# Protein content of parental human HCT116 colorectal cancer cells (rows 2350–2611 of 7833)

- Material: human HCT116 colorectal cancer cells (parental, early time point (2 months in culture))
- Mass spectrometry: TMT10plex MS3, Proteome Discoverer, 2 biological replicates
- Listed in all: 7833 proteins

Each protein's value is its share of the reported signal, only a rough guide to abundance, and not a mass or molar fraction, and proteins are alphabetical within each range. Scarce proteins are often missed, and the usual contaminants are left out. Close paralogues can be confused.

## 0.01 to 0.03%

| Gene | Description |
| --- | --- |
| ABRAXAS2 | BRISC complex subunit Abraxas 2 |
| ACAA1 | 3-ketoacyl-CoA thiolase, peroxisomal |
| ACAT2 | Acetyl-CoA acetyltransferase, cytosolic |
| ACTR1A | Alpha-centractin |
| ALDH16A1 | Aldehyde dehydrogenase family 16 member A1 |
| ALDH4A1 | Delta-1-pyrroline-5-carboxylate dehydrogenase, mitochondrial |
| ANKHD1 | Ankyrin repeat and KH domain-containing protein 1 |
| ANKMY2 | Ankyrin repeat and MYND domain-containing protein 2 |
| AP1M2 | AP-1 complex subunit mu-2 |
| ARF3 | ADP-ribosylation factor 3 |
| ARF6 | ADP-ribosylation factor 6 |
| ARMC1 | Armadillo repeat-containing protein 1 |
| ARMC10 | Armadillo repeat-containing protein 10 |
| ATL2 | Atlastin-2 |
| ATP5ME | ATP synthase F(0) complex subunit e, mitochondrial |
| ATP5MG | ATP synthase F(0) complex subunit g, mitochondrial |
| ATP6V1F | V-type proton ATPase subunit F |
| BLVRB | Flavin reductase (NADPH) |
| BUD31 | Protein BUD31 homolog |
| CASK | Peripheral plasma membrane protein CASK |
| CDC42BPA | Serine/threonine-protein kinase MRCK alpha |
| CFDP1 | Craniofacial development protein 1 |
| CHEK1 | Serine/threonine-protein kinase Chk1 |
| CHTF18 | Chromosome transmission fidelity protein 18 homolog |
| CIRBP | Cold-inducible RNA-binding protein |
| CKMT1A | Creatine kinase U-type, mitochondrial |
| CLIP2 | CAP-Gly domain-containing linker protein 2 |
| CMAS | N-acylneuraminate cytidylyltransferase |
| CMTR1 | Cap-specific mRNA (nucleoside-2'-O-)-methyltransferase 1 |
| COX15 | Heme A synthase COX15 |
| CTPS2 | CTP synthase 2 |
| CTTNBP2NL | CTTNBP2 N-terminal-like protein |
| CXADR | Coxsackievirus and adenovirus receptor |
| CZIB | CXXC motif containing zinc binding protein |
| DCK | Deoxycytidine kinase |
| DDX39A | ATP-dependent RNA helicase DDX39A |
| DHODH | Dihydroorotate dehydrogenase (quinone), mitochondrial |
| DHX33 | ATP-dependent RNA helicase DHX33 |
| DTD1 | D-aminoacyl-tRNA deacylase 1 |
| EED | Polycomb protein EED |
| EGLN1 | Egl nine homolog 1 |
| EIF2D | Eukaryotic translation initiation factor 2D |
| ENOSF1 | Mitochondrial enolase superfamily member 1 |
| EPS8 | Epidermal growth factor receptor kinase substrate 8 |
| ERLIN2 | Erlin-2 |
| ERMP1 | Endoplasmic reticulum metallopeptidase 1 |
| FKBP15 | FK506-binding protein 15 |
| FNDC3A | Fibronectin type-III domain-containing protein 3A |
| GNB2 | Guanine nucleotide-binding protein G(I)/G(S)/G(T) subunit beta-2 |
| GNS | N-acetylglucosamine-6-sulfatase |
| GOLGA5 | Golgin subfamily A member 5 |
| GPX8 | Probable glutathione peroxidase 8 |
| HEBP2 | Heme-binding protein 2 |
| HSPBP1 | Hsp70-binding protein 1 |
| INTS2 | Integrator complex subunit 2 |
| INTS3 | Integrator complex subunit 3 |
| IRGQ | Immunity-related GTPase family Q protein |
| ITCH | E3 ubiquitin-protein ligase Itchy homolog |
| JPT1 | Jupiter microtubule associated homolog 1 |
| KDM2A | Lysine-specific demethylase 2A |
| LRRC40 | Leucine-rich repeat-containing protein 40 |
| LRRC42 | Leucine-rich repeat-containing protein 42 |
| LRWD1 | Leucine-rich repeat and WD repeat-containing protein 1 |
| LUC7L | Putative RNA-binding protein Luc7-like 1 |
| MACROD1 | ADP-ribose glycohydrolase MACROD1 |
| MAP2K2 | Dual specificity mitogen-activated protein kinase kinase 2 |
| MCAT | Malonyl-CoA-acyl carrier protein transacylase, mitochondrial |
| MCCC2 | Methylcrotonoyl-CoA carboxylase beta chain, mitochondrial |
| MKRN2 | E3 ubiquitin-protein ligase makorin-2 |
| MMUT | Methylmalonyl-CoA mutase, mitochondrial |
| MRPL43 | Large ribosomal subunit protein mL43 |
| MRPS28 | Small ribosomal subunit protein bS1m |
| MT-CO2 | Cytochrome c oxidase subunit 2 |
| MTERF3 | Transcription termination factor 3, mitochondrial |
| MTIF2 | Translation initiation factor IF-2, mitochondrial |
| NAA35 | N-alpha-acetyltransferase 35, NatC auxiliary subunit |
| NCBP3 | Nuclear cap-binding protein subunit 3 |
| NDUFA7 | NADH dehydrogenase [ubiquinone] 1 alpha subcomplex subunit 7 |
| NDUFS5 | NADH dehydrogenase [ubiquinone] iron-sulfur protein 5 |
| NIF3L1 | NIF3-like protein 1 |
| NOA1 | Nitric oxide-associated protein 1 |
| NSMCE3 | Non-structural maintenance of chromosomes element 3 homolog |
| NUDT1 | Oxidized purine nucleoside triphosphate hydrolase |
| ORC3 | Origin recognition complex subunit 3 |
| ORC4 | Origin recognition complex subunit 4 |
| OSBPL9 | Oxysterol-binding protein-related protein 9 |
| PAFAH1B3 | Platelet-activating factor acetylhydrolase IB subunit alpha1 |
| PAK1 | Serine/threonine-protein kinase PAK 1 |
| PCF11 | Pre-mRNA cleavage complex 2 protein Pcf11 |
| PDCD10 | Programmed cell death protein 10 |
| PDCL3 | Phosducin-like protein 3 |
| PEX14 | Peroxisomal membrane protein PEX14 |
| PFDN4 | Prefoldin subunit 4 |
| PIK3C2A | Phosphatidylinositol 4-phosphate 3-kinase C2 domain-containing subunit alpha |
| PINX1 | PIN2/TERF1-interacting telomerase inhibitor 1 |
| PPAN | Suppressor of SWI4 1 homolog |
| PPM1A | Protein phosphatase 1A |
| PPM1B | Protein phosphatase 1B |
| PQBP1 | Polyglutamine-binding protein 1 |
| PREB | Guanine nucleotide-exchange factor SEC12 |
| PRPF38B | Pre-mRNA-splicing factor 38B |
| PRPS2 | Ribose-phosphate pyrophosphokinase 2 |
| PSMB3 | Proteasome subunit beta type-3 |
| PSMF1 | Proteasome inhibitor PI31 subunit |
| QRICH1 | Transcriptional regulator QRICH1 |
| RAB12 | Ras-related protein Rab-12 |
| RIDA | 2-iminobutanoate/2-iminopropanoate deaminase |
| RPF1 | Ribosome production factor 1 |
| RPS15 | Small ribosomal subunit protein uS19 |
| RSU1 | Ras suppressor protein 1 |
| SCPEP1 | Retinoid-inducible serine carboxypeptidase |
| SCYL2 | SCY1-like protein 2 |
| SDE2 | Splicing regulator SDE2 |
| SEPHS1 | Selenide, water dikinase 1 |
| SETD2 | Histone-lysine N-methyltransferase SETD2 |
| SETD7 | Histone-lysine N-methyltransferase SETD7 |
| SF3B4 | Splicing factor 3B subunit 4 |
| SHCBP1 | SHC SH2 domain-binding protein 1 |
| SLC35B2 | Adenosine 3'-phospho 5'-phosphosulfate transporter 1 |
| SMC5 | Structural maintenance of chromosomes protein 5 |
| SNF8 | Vacuolar-sorting protein SNF8 |
| SPAG5 | Sperm-associated antigen 5 |
| SPOUT1 | 28S rRNA (uridine-N(3))-methyltransferase |
| SPTY2D1 | Protein SPT2 homolog |
| SRPK1 | SRSF protein kinase 1 |
| SRSF2 | Serine/arginine-rich splicing factor 2 |
| STAG1 | Cohesin subunit SA-1 |
| STBD1 | Starch-binding domain-containing protein 1 |
| STK10 | Serine/threonine-protein kinase 10 |
| STX18 | Syntaxin-18 |
| TASOR2 | Protein TASOR 2 |
| TMEM109 | Voltage-gated monoatomic cation channel TMEM109 |
| TNPO2 | Transportin-2 |
| TOX4 | TOX high mobility group box family member 4 |
| TRA2A | Transformer-2 protein homolog alpha |
| TRAPPC3 | Trafficking protein particle complex subunit 3 |
| TTF2 | Transcription termination factor 2 |
| TUBB4B | Tubulin beta-4B chain |
| UNK | RING finger protein unkempt homolog |
| USP48 | Ubiquitin carboxyl-terminal hydrolase 48 |
| VIRMA | Protein virilizer homolog |
| VPS33B | Vacuolar protein sorting-associated protein 33B |
| VTA1 | Vacuolar protein sorting-associated protein VTA1 homolog |
| WASHC5 | WASH complex subunit 5 |
| WDR26 | WD repeat-containing protein 26 |
| XRCC1 | DNA repair protein XRCC1 |
| ZC3H7B | Zinc finger CCCH domain-containing protein 7B |
| ZMAT2 | Zinc finger matrin-type protein 2 |

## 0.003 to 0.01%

| Gene name | Protein |
| --- | --- |
| AATF | Protein AATF |
| ABR | Active breakpoint cluster region-related protein |
| ADD1 | Alpha-adducin |
| ADRM1 | Proteasomal ubiquitin receptor ADRM1 |
| ALDOC | Fructose-bisphosphate aldolase C |
| ALG1 | Chitobiosyldiphosphodolichol beta-mannosyltransferase |
| ANKRD17 | Ankyrin repeat domain-containing protein 17 |
| ATG16L1 | Autophagy-related protein 16-1 |
| BCAT2 | Branched-chain-amino-acid aminotransferase, mitochondrial |
| BRD8 | Bromodomain-containing protein 8 |
| C8orf33 | UPF0488 protein C8orf33 |
| CAMSAP2 | Calmodulin-regulated spectrin-associated protein 2 |
| CAPZA2 | F-actin-capping protein subunit alpha-2 |
| CCDC50 | Coiled-coil domain-containing protein 50 |
| CD63 | CD63 antigen |
| CD9 | CD9 antigen |
| CDH3 | Cadherin-3 |
| CELF1 | CUGBP Elav-like family member 1 |
| CFAP20 | Cilia- and flagella-associated protein 20 |
| CHMP4A | Charged multivesicular body protein 4a |
| CHMP5 | Charged multivesicular body protein 5 |
| CLPP | ATP-dependent Clp protease proteolytic subunit, mitochondrial |
| CMSS1 | Protein CMSS1 |
| CNOT3 | CCR4-NOT transcription complex subunit 3 |
| COG1 | Conserved oligomeric Golgi complex subunit 1 |
| CPSF4 | Cleavage and polyadenylation specificity factor subunit 4 |
| CSTB | Cystatin-B |
| CSTF1 | Cleavage stimulation factor subunit 1 |
| DCBLD2 | Discoidin, CUB and LCCL domain-containing protein 2 |
| DDA1 | DET1- and DDB1-associated protein 1 |
| DDX51 | ATP-dependent RNA helicase DDX51 |
| DENR | Density-regulated protein |
| DYNLL1 | Dynein light chain 1, cytoplasmic |
| EFL1 | Elongation factor-like GTPase 1 |
| EREG | Proepiregulin |
| ERGIC3 | Endoplasmic reticulum-Golgi intermediate compartment protein 3 |
| FAM107B | Protein FAM107B |
| FBXO2 | F-box only protein 2 |
| GAA | Lysosomal alpha-glucosidase |
| GALK1 | Galactokinase |
| GATB | Glutamyl-tRNA(Gln) amidotransferase subunit B, mitochondrial |
| GCLM | Glutamate--cysteine ligase regulatory subunit |
| GHITM | Growth hormone-inducible transmembrane protein |
| GIPC1 | PDZ domain-containing protein GIPC1 |
| GOLM2 | Protein GOLM2 |
| GPALPP1 | GPALPP motifs-containing protein 1 |
| GRN | Progranulin |
| HAT1 | Histone acetyltransferase type B catalytic subunit |
| HEBP1 | Heme-binding protein 1 |
| HIP1 | Huntingtin-interacting protein 1 |
| IKBIP | Inhibitor of nuclear factor kappa-B kinase-interacting protein |
| IRF2BP2 | Interferon regulatory factor 2-binding protein 2 |
| JMJD6 | Bifunctional arginine demethylase and lysyl-hydroxylase JMJD6 |
| KIF1B | Kinesin-like protein KIF1B |
| KNSTRN | Small kinetochore-associated protein |
| KPNA3 | Importin subunit alpha-4 |
| LIN7C | Protein lin-7 homolog C |
| LRSAM1 | E3 ubiquitin-protein ligase LRSAM1 |
| LZTFL1 | Leucine zipper transcription factor-like protein 1 |
| MCTS1 | Malignant T-cell-amplified sequence 1 |
| MORC3 | MORC family CW-type zinc finger protein 3 |
| MPHOSPH6 | M-phase phosphoprotein 6 |
| MRPL13 | Large ribosomal subunit protein uL13m |
| MRPL16 | Large ribosomal subunit protein uL16m |
| MRPL20 | Large ribosomal subunit protein bL20m |
| MRPL48 | Large ribosomal subunit protein mL48 |
| MYO5A | Unconventional myosin-Va |
| NAV1 | Neuron navigator 1 |
| NDUFA2 | NADH dehydrogenase [ubiquinone] 1 alpha subcomplex subunit 2 |
| NOP9 | Nucleolar protein 9 |
| NT5C | 5'(3')-deoxyribonucleotidase, cytosolic type |
| NT5C3A | Cytosolic 5'-nucleotidase 3A |
| NUDT9 | ADP-ribose pyrophosphatase, mitochondrial |
| NUP58 | Nucleoporin p58/p45 |
| NUSAP1 | Nucleolar and spindle-associated protein 1 |
| PAK4 | Serine/threonine-protein kinase PAK 4 |
| PAPSS2 | Bifunctional 3'-phosphoadenosine 5'-phosphosulfate synthase 2 |
| PARD3 | Partitioning defective 3 homolog |
| PARP2 | Poly [ADP-ribose] polymerase 2 |
| PAWR | PRKC apoptosis WT1 regulator protein |
| PAXBP1 | PAX3- and PAX7-binding protein 1 |
| PHC2 | Polyhomeotic-like protein 2 |
| PI4KA | Phosphatidylinositol 4-kinase alpha |
| PPP2R1B | Serine/threonine-protein phosphatase 2A 65 kDa regulatory subunit A beta isoform |
| PRKACA | cAMP-dependent protein kinase catalytic subunit alpha |
| QSOX2 | Sulfhydryl oxidase 2 |
| RAB5C | Ras-related protein Rab-5C |
| RAP1B | Ras-related protein Rap-1b |
| RGS10 | Regulator of G-protein signaling 10 |
| RHOA | Transforming protein RhoA |
| RNASEH2B | Ribonuclease H2 subunit B |
| RNGTT | mRNA-capping enzyme |
| RPIA | Ribose-5-phosphate isomerase |
| RPP30 | Ribonuclease P protein subunit p30 |
| SLC7A1 | High affinity cationic amino acid transporter 1 |
| SP1 | Transcription factor Sp1 |
| SPCS3 | Signal peptidase complex subunit 3 |
| SRFBP1 | Serum response factor-binding protein 1 |
| SRM | Spermidine synthase |
| SRXN1 | Sulfiredoxin-1 |
| STXBP1 | Syntaxin-binding protein 1 |
| TAF2 | Transcription initiation factor TFIID subunit 2 |
| TFB1M | Dimethyladenosine transferase 1, mitochondrial |
| THADA | tRNA (32-2'-O)-methyltransferase regulator THADA |
| TMEM87A | Transmembrane protein 87A |
| UBE2D3 | Ubiquitin-conjugating enzyme E2 D3 |
| UBL5 | Ubiquitin-like protein 5 |
| VAV2 | Guanine nucleotide exchange factor VAV2 |
| VTI1A | Vesicle transport through interaction with t-SNAREs homolog 1A |
| WDR48 | WD repeat-containing protein 48 |
| ZMYM3 | Zinc finger MYM-type protein 3 |
| ZMYM4 | Zinc finger MYM-type protein 4 |
| ZNF207 | BUB3-interacting and GLEBS motif-containing protein ZNF207 |
| ZNF706 | Zinc finger protein 706 |